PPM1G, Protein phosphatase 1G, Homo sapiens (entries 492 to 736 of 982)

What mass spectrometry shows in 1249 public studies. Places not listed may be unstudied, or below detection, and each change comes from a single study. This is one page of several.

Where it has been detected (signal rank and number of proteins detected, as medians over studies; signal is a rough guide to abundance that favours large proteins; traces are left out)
trophectoderm stem cells: #1000 of 3000 (1 study)
AML blasts: #1400 of 5800 (2 studies, 1200 to 1600)
monocytes: #1000 of 3000 (3 studies, 660 to 1200)
HFF-1 cells: #1400 of 5400 (3 studies, 1100 to 1700)
PC-3 and PC-3M cells: #950 of 2600 (1 study)
RH36 cells: #1200 of 4300 (1 study)
LGG275 astrocytoma cells: #1400 of 5300 (1 study)
iPSC-derived macrophages: #1400 of 5300 (3 studies, 760 to 1800)
dental pulp stem cells: #1200 of 4400 (1 study)
umbilical vein endothelial cells: #1400 of 5400 (5 studies, 710 to 2500)
HCC1937 cells: #1200 of 4100 (1 study)
lung: #1300 of 4700 (7 studies, 470 to 2500)
DKFZ-BT66 cells: #1400 of 5700 (1 study)
iPSC-derived microglia: #1600 of 6700 (2 studies, 1100 to 2000)
BxPC-3 cells: #1100 of 3300 (3 studies, 750 to 1100)
luminal progenitor cells: #1500 of 5800 (1 study)
OE19 cells: #1100 of 3200 (1 study)
U-87 MG cells: #1400 of 5200 (4 studies, 900 to 1700)
lentoid bodies: #1800 of 8700 (1 study)
triple-negative breast cancer cells: #920 of 2300 (1 study)
SU-DIPGXIII cells: #990 of 2600 (1 study)
midbrain organoids: #1300 of 4400 (2 studies, 960 to 1600)
MDA-MB-436 cells: #790 of 1600 (1 study)
patient-derived glioblastoma cells: #1200 of 4100 (1 study)
osteoblasts: #1600 of 7100 (1 study)
endometrium: #1200 of 4000 (1 study)
keratinocytes: #1300 of 4100 (6 studies, 1000 to 1700)
hCMEC/D3 cells: #1500 of 5500 (2 studies, 1200 to 1700)
lung adenocarcinoma cells: #1700 of 7100 (2 studies, 200 to 3100)
enteroids: #1600 of 6300 (1 study)
OVSAHO cells: #1400 of 5000 (1 study)
bone marrow stromal stem cells: #1200 of 3700 (1 study)
brain microvascular endothelial cells: #1400 of 4900 (5 studies, 1300 to 1700)
low-density neutrophils: #1100 of 3200 (1 study)
MCF10A cells: #1300 of 4500 (10 studies, middle half 1100 to 1600)
nasal epithelium ALI culture: #1300 of 4300 (1 study)
transplanted colon organoids: #1400 of 4700 (1 study)
AGS cells: #1500 of 5300 (3 studies, 1100 to 1800)
pancreas: #1600 of 6300 (2 studies, 1200 to 2000)
bone marrow leukemic blasts: #940 of 2200 (1 study)
nasal epithelium ALI culture (Homo sapiens with Severe acute respiratory syndrome coronavirus 2): #1300 of 4300 (1 study)
breast: #1700 of 6600 (2 studies, 1100 to 2200)
synovial fibroblasts: #1300 of 4100 (2 studies, 550 to 2100)
cortical plate: #1000 of 2600 (1 study)
intrahepatic cholangiocarcinoma cell lines: #1100 of 2700 (1 study)
786-O cells: #900 of 1900 (2 studies, 800 to 1000)
pancreatic cancer cell lines: #1200 of 3500 (1 study)
frontal lobe: #1100 of 3000 (1 study)
hematopoietic stem cells: #1200 of 3500 (1 study)
olfactory neuroepithelial cells: #1100 of 2900 (1 study)
adipose tissue mast cells: #1100 of 3000 (1 study)
CD4+ CAR-T cells: #1500 of 5100 (1 study)
KYSE-270 cells: #1900 of 8300 (1 study)
stem cell-derived cardiomyocyte aggregates: #1300 of 4000 (1 study)
CHP-212 cells: #920 of 1900 (1 study)
kidney organoids: #1300 of 3800 (2 studies, 920 to 1700)
CaOV3 cells: #1500 of 5000 (1 study)
UPMD2 cells: #1200 of 3200 (1 study)
Hs 766T cells: #1000 of 2400 (2 studies, 960 to 1100)
colorectal tumor: #1500 of 5100 (4 studies, 1100 to 1800)
bone marrow mesenchymal progenitor cells: #1300 of 3500 (1 study)
bronchial epithelial cells (Homo sapiens with Severe acute respiratory syndrome coronavirus 2): #1600 of 5400 (1 study)
breast tumor: #1500 of 4600 (5 studies, 1300 to 1900)
SK-OV-3 cells: #1300 of 3900 (5 studies, 480 to 1600)
skin tumor: #1700 of 6500 (1 study)
MUTZ-3 cells: #1400 of 4200 (1 study)
CD8+ T cells: #1100 of 2600 (3 studies, 390 to 1200)
Huh-7 Lunet cells: #1100 of 2700 (1 study)
CD4+CCR6+ T cells: #1500 of 5000 (1 study)
ascending colon: #1000 of 2300 (1 study)
NIH:OVCAR-3 cells: #1500 of 4900 (1 study)
skin fibroblasts: #1400 of 4300 (8 studies, middle half 1100 to 1800)
synovial membrane: #1800 of 7000 (1 study)
dermal fibroblasts: #1600 of 5300 (10 studies, middle half 1400 to 1900)
SNU-387 cells: #1800 of 6300 (2 studies, 1300 to 2200)
hepatic progenitor cells: #1300 of 3400 (1 study)
bronchial epithelial cells (Homo sapiens with Severe acute respiratory syndrome-related coronavirus): #1700 of 5400 (1 study)
jejunal enteroids: #1900 of 6700 (1 study)
prostate tumor xenograft: #880 of 1500 (1 study)
patient-derived tumoroids: #1900 of 6600 (1 study)
epidermis of skin equivalent: #1400 of 3700 (1 study)
pancreatic islets: #1600 of 4700 (3 studies, 1200 to 2300)
H4 cells: #1700 of 5100 (1 study)
renal proximal tubular epithelial cells (Homo sapiens with BK polyomavirus): #2000 of 7500 (1 study)
articular chondrocytes: #2000 of 7200 (1 study)
C-33 A cells: #860 of 1400 (1 study)
SF188 cells: #1200 of 2800 (1 study)
endothelial cells: #1500 of 4300 (1 study)
HFF-1 cells (Homo sapiens with Monkeypox virus): #1300 of 3000 (1 study)
microglia: #2000 of 7200 (1 study)
liver metastasis: #2000 of 7000 (1 study)
aortic smooth muscle cells: #1700 of 5300 (1 study)
ovarian carcinoma: #1600 of 4400 (1 study)
MCF7-TR cells: #850 of 1300 (1 study)
skin mast cells: #1300 of 2900 (1 study)
SCaBER cells: #1800 of 5400 (1 study)
astrocytes: #1500 of 4000 (3 studies, 840 to 2200)
renal proximal tubular epithelial cells: #2100 of 7500 (1 study)
H1688 cells: #1100 of 2200 (1 study)
mature monocyte-derived dendritic cells: #1500 of 3800 (1 study)
lung tumor: #1700 of 4700 (5 studies, 1500 to 2500)
IMR-90 cells: #2100 of 7500 (1 study)
iPSC-derived midbrain dopaminergic neurons: #2000 of 6800 (2 studies, 1900 to 2200)
coronary artery endothelial cells: #1700 of 4700 (3 studies, 1200 to 2200)
granulosa cells: #1600 of 4000 (4 studies, 1500 to 2300)
intermediate monocytes: #1600 of 4100 (1 study)
fibroblasts: #1900 of 5700 (6 studies, 1400 to 2400)
CD8+ T cell clones: #1300 of 2800 (1 study)
tonsil: #1800 of 5000 (1 study)
pancreatic tumor epithelium: #1400 of 3200 (1 study)
prostate: #1700 of 4700 (2 studies, 1600 to 1800)
urinary bladder: #1400 of 3100 (2 studies, 540 to 2300)
monocyte-derived dendritic cells: #1200 of 2100 (1 study)
iPSC-derived astrocytes: #2100 of 6800 (4 studies, 1000 to 4400)
cardiac organoids: #1900 of 5200 (2 studies, 1300 to 2500)
hepatocyte-like cells: #1500 of 3300 (1 study)
chronic lymphocytic leukemia cells: #1600 of 3800 (3 studies, 1400 to 1800)
HFFF2 cells: #2100 of 6700 (1 study)
MO3.13 cells: #1300 of 2600 (2 studies, 980 to 1700)
colon mucosa: #1700 of 4200 (3 studies, 1500 to 2100)
cancer-associated fibroblasts: #2200 of 6700 (2 studies, 1300 to 3000)
cardiac microtissue: #1500 of 3300 (1 study)
bronchial epithelial cells: #1600 of 3700 (3 studies, 920 to 1600)
podocytes: #1400 of 2700 (2 studies, 1100 to 1700)
distal colon: #1100 of 1600 (1 study)
intestinal epithelial cell monolayers: #2000 of 5500 (1 study)
proximal colon: #1100 of 1600 (1 study)
small airway: #1400 of 2600 (1 study)
mature monocyte-derived dendritic cells (Homo sapiens with human herpesvirus 1): #1700 of 3800 (1 study)
honeycomb cyst airway: #1600 of 3500 (1 study)
blastocyst: #2100 of 5800 (1 study)
urothelial cells (Homo sapiens with BK polyomavirus): #2400 of 7500 (1 study)
placenta: #1100 of 1600 (1 study)
myoblasts: #1400 of 2700 (2 studies, 900 to 1900)
colon goblet cells: #2300 of 6800 (1 study)
intestine: #1300 of 2200 (1 study)
hepatic stellate cells: #2200 of 6400 (1 study)
monocyte-derived macrophages: #2100 of 5700 (6 studies, 750 to 2400)
monocyte-derived mature dendritic cells: #1700 of 3900 (1 study)
ileum: #1600 of 3500 (1 study)
kidney cortex: #2200 of 6200 (1 study)
pancreatic β-like cell spheroids: #1400 of 2400 (1 study)
colorectal adenoma: #2000 of 5200 (2 studies, 1800 to 2200)
monocyte-derived mature dendritic cells (Homo sapiens with Human alphaherpesvirus 1): #1800 of 3900 (1 study)
B cells: #1500 of 2900 (3 studies, 1300 to 1700)
glioblastoma tumor: #1600 of 3100 (1 study)
urothelial cells: #2500 of 7500 (1 study)
adipose-derived stem cells: #1600 of 3100 (1 study)
kidney: #1900 of 4500 (3 studies, 920 to 2400)
imBMEP-A cells: #1700 of 3500 (1 study)
valve interstitial cells: #2500 of 7600 (1 study)
cortical neurons: #1400 of 2200 (1 study)
hippocampal graft (Homo sapiens with Mus musculus): #2600 of 7600 (1 study)
QH cells: #1700 of 3500 (1 study)
HSC-6 cells: #1700 of 3200 (1 study)
meibomian gland carcinoma cells: #1800 of 3800 (1 study)
ovary: #1800 of 3600 (2 studies, 1500 to 2000)
melanoma: #2500 of 7300 (3 studies, 430 to 3000)
induced hepatocytes: #2300 of 5900 (1 study)
teratoma: #1700 of 3400 (1 study)
head and neck squamous cell carcinoma tumor: #2900 of 9200 (1 study)
colon: #2000 of 4400 (6 studies, 380 to 2600)
esophagus: #2000 of 4600 (4 studies, 1400 to 2200)
KURAMOCHI cells: #2200 of 5100 (1 study)
kidney tubules: #2100 of 5000 (1 study)
mature monocyte-derived dendritic cells (Homo sapiens with human herpesvirus 2): #1900 of 3800 (1 study)
monocyte-derived mature dendritic cells (Homo sapiens with Human alphaherpesvirus 2): #1900 of 3900 (1 study)
pancreatic ductal adenocarcinoma xenograft (Homo sapiens with Mus musculus): #1600 of 2800 (1 study)
bone marrow mesenchymal stromal cells: #2200 of 4800 (2 studies, 1900 to 2400)
adrenal gland: #2600 of 6900 (2 studies, 1600 to 3600)
left ventricle: #2500 of 6200 (3 studies, 2400 to 4000)
vertebra: #2400 of 5700 (1 study)
melanoma tumor: #1600 of 2700 (1 study)
kidney tubulointerstitium: #2600 of 6800 (1 study)
tumor interstitial fluid: #1500 of 2200 (1 study)
organotypic epidermis: #2600 of 6700 (1 study)
skin organoid epidermis: #2700 of 7100 (1 study)
OV231 cells: #2700 of 7200 (1 study)
Tig120 fibroblasts: #1900 of 3500 (1 study)
glioblastoma primary cells: #1800 of 3200 (1 study)
jejunal enterocytes: #2600 of 6200 (1 study)
proximal tubular epithelial cells: #2600 of 6400 (1 study)
nasal mucosa: #2100 of 4000 (1 study)
sperm: #2400 of 5000 (4 studies, 900 to 3400)
exocrine pancreas parenchyma: #2600 of 5900 (1 study)
intestinal organoid monolayers (Homo sapiens with microbial community): #2700 of 6300 (1 study)
exocrine pancreas: #2600 of 5800 (2 studies, 2500 to 2600)
prostate cancer organoids: #2800 of 7100 (1 study)
skin: #2100 of 3700 (7 studies, 430 to 2700)
jejunal mucosa: #2700 of 6400 (1 study)
liver spheroids: #2600 of 5900 (1 study)
myoblasts (Homo sapiens with Zika virus): #2000 of 3300 (1 study)
paraganglioma: #2000 of 3500 (1 study)
pheochromocytoma cells: #2100 of 3600 (1 study)
hepatocyte spheroids: #2000 of 3400 (2 studies, 2000 to 2100)
neutrophils: #2300 of 4100 (2 studies, 2000 to 2500)
prefrontal cortex: #3300 of 8500 (1 study)
colon submucosa/wall: #1900 of 3000 (1 study)
limbal epithelial stem cells: #2300 of 4100 (1 study)
cerebellum: #2200 of 3700 (2 studies, 2100 to 2300)
pancreatic stroma: #2700 of 5300 (1 study)
CuFi-5 cells: #2200 of 3700 (1 study)
brown adipocytes: #2000 of 3100 (1 study)
cardiac fibroblasts: #2300 of 3900 (1 study)
PEO1 cells: #2900 of 6300 (1 study)
iPSC-derived cardioids: #2500 of 4600 (1 study)
olfactory mucosa: #2200 of 3300 (1 study)
right atrium: #2700 of 5200 (1 study)
thyroid gland: #2400 of 4100 (2 studies, 2200 to 2700)
internal thoracic artery endothelial cells: #2100 of 3000 (1 study)
cartilage chondrocytes: #2100 of 3100 (1 study)
anterior lens capsule: #2800 of 5500 (1 study)
blood neutrophils: #2500 of 4200 (4 studies, 2500 to 2800)
macrophages: #2400 of 3600 (2 studies, 2300 to 2400)
pleura: #2900 of 5500 (1 study)
brain: #3000 of 5700 (2 studies, 2800 to 3200)
thoracic aorta: #3300 of 6800 (1 study)
cerebral cortex: #3200 of 6200 (2 studies, 2800 to 3500)
dentate gyrus: #2800 of 4900 (1 study)
primary hepatocytes: #3000 of 5400 (2 studies, 2900 to 3100)
N/TERT-1 keratinocytes: #3500 of 6900 (1 study)
brainstem: #2700 of 4000 (1 study)
liver: #3000 of 4800 (10 studies, middle half 2300 to 3200)
skull: #3200 of 5100 (1 study)
cultured adipocytes: #3500 of 6000 (1 study)
carotid atherosclerotic plaque: #3000 of 4400 (1 study)
high-grade glioma: #3100 of 4600 (1 study)
pelvis: #3500 of 5400 (1 study)
entorhinal cortex: #3300 of 4800 (1 study)
hepatocytes: #3600 of 5100 (1 study)
interventricular septum: #3800 of 5400 (1 study)
D283 Med cells: #5200 of 9600 (1 study)

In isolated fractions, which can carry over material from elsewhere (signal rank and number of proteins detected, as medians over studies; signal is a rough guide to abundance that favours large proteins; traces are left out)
3D bone model, culture medium: #52 of 2300 (1 study)
T-47D cells, extracellular vesicles: #41 of 690 (1 study)
HEK293T cells, gel filtration complex fractions: #69 of 1500 (1 study)
pancreatic cancer cell lines, culture medium: #170 of 4100 (1 study)
lung cancer cell lines, culture medium: #210 of 4100 (1 study)
colorectal cancer cell lines, culture medium: #220 of 4100 (1 study)
Huh7 cells, cytoplasm: #280 of 5700 (1 study)
HBEC34-KT cells, culture medium: #160 of 1400 (1 study)
rhabdomyosarcoma cells, membranes: #300 of 4500 (1 study)
cancer-associated fibroblasts, culture medium: #300 of 4100 (1 study)
MDS-L cells, nucleus: #240 of 2400 (1 study)
K562 cells, NP-40-soluble fraction: #360 of 5400 (1 study)
NCI-H2081 cells, culture medium: #200 of 1400 (1 study)